# Neurospora crassa aro-7 – Phospho-2-dehydro-3-deoxyheptonate aldolase

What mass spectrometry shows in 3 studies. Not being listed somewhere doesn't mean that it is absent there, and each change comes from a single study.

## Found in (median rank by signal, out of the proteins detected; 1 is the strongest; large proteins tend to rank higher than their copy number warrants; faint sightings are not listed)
- cultured cells: no. 410 of 3200 (2 studies, 380 to 440)
- mycelium: no. 760 of 3600 (1 study)
- conidia: no. 1200 of 3600 (1 study)